**Schizosaccharomyces pombe Protein csx2 (csx2)**

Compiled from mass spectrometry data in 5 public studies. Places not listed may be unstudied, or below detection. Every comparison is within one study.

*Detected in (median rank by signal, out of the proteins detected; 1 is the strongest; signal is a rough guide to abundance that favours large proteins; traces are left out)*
  cultured cells — rank 1000 of 2400 (3 studies, 900 to 1100)

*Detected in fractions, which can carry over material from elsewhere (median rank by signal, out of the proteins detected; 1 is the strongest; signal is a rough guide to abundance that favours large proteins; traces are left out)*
  cultured cells, culture medium — rank 760 of 2800 (1 study)

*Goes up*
  thiamine (3 h, slp1 repression) vs no thiamine (3 h) [fission yeast p41-nmt1:slp1 cells grown in EMM]: 1.6× (n=4)
  thiamine (4 h, slp1 repression) vs 0 h [fission yeast p41-nmt1:slp1 cells grown in EMM]: 2.1× (n=4)
  thiamine (5 h, slp1 repression) vs 0 h [fission yeast p41-nmt1:slp1 cells grown in EMM]: 2× (n=4)
  thiamine (6 h, slp1 repression) vs 0 h [fission yeast p41-nmt1:slp1 cells grown in EMM]: 2.1× (n=4)
  phosphate-free medium for 8 h vs before starvation [Schizosaccharomyces pombe whole-cell lysates]: 1.4×
  phosphate-free medium for 12 h vs before starvation [Schizosaccharomyces pombe whole-cell lysates]: 1.5×
  phosphate-free medium for 24 h vs before starvation [Schizosaccharomyces pombe whole-cell lysates]: 1.5×
  phosphate starvation for 12 h vs phosphate-replete medium [culture medium of Schizosaccharomyces pombe cells grown in defined synthetic medium for 12 h]: 2.4× (n=3)